**Urinary metabolites of Swiss Webster mice colonized with a five-member gut bacterial community**

Germ-free adult male Swiss Webster mice were colonized by gavage with a defined community of Bacteroides thetaiotaomicron, Collinsella aerofaciens, Eubacterium rectale, Parabacteroides distasonis and Edwardsiella tarda, then sampled four weeks later. Metabolites in urine were annotated against a library of authentic standards by retention time and mass.

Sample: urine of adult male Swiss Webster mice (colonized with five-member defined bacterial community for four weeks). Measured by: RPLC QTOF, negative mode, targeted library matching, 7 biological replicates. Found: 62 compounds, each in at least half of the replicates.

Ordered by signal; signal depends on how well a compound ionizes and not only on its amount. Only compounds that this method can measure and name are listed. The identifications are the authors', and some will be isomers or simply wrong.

  Isovalerylglycine
  Phenylacetylglycine
  Indoxyl sulfate
  Citric acid or Isocitric acid
  Hexanoylglycine
  2,6-Dihydroxybenzoic acid
  N-Formylmethionine
  Hydroxyphenyllactic acid
  Arabinose
  Taurine
  2-Hydroxyhippuric acid
  Methylmaleic acid or Itaconic acid
  Pantothenic acid
  Aconitic acid
  Thioacetic acid
  N-Butyrylglycine
  Gluconic acid
  N-Acetylleucine
  3-(4-Hydroxyphenyl)pyruvic acid
  N-Acetylmethionine
  Tiglylglycine
  Allantoin
  Xanthurenic acid
  Indolelactic acid
  4-Pyridoxic acid
  N-(2-Furoyl)glycine
  Homovanillic acid sulfate
  Isethionic acid
  N-Acetylglutamine
  beta-Alanine
  Pyroglutamic acid
  Catechol
  Methylmalonic acid or Succinic acid
  Kynurenic acid
  Uric acid
  Hydroxyglutaric acid or Citramalic acid
  Malic acid
  Hexose
  Gulonic acid gamma-lactone
  Pyruvic acid
  Hydroxyadipic acid or 3-Hydroxy-3-methylglutaric acid
  N-Acetylglutamic acid
  2,4-Dihydroxybutanoic acid
  Glucuronic acid
  Glutamic acid
  2-Isopropylmalic acid
  3-Phenyllactic acid
  Uracil
  Methyl beta-galactoside
  8-Hydroxyquinoline or Indole-3-carboxaldehyde
  6-Hydroxynicotinic acid
  Deoxyuridine
  Galactitol or Mannitol
  Syringic acid
  Linoleic acid
  2-Hydroxy-3-methylpentanoic acid or 2-Hydroxy-4-methylpentanoic acid
  Orotic acid
  Glycerol 2-phosphate
  4-Hydroxyphenylacetic acid
  Galactaric acid or Saccharic acid
  m-Hydroxyhippuric acid
  4-Hydroxyproline or 5-Aminolevulinic acid

Indoxyl sulfate ranks third. It forms when bacterial tryptophanase releases indole from tryptophan, and the host then oxidizes and sulfates that indole. Host glycine conjugates such as isovalerylglycine and phenylacetylglycine make up most of the rest of the top of the list.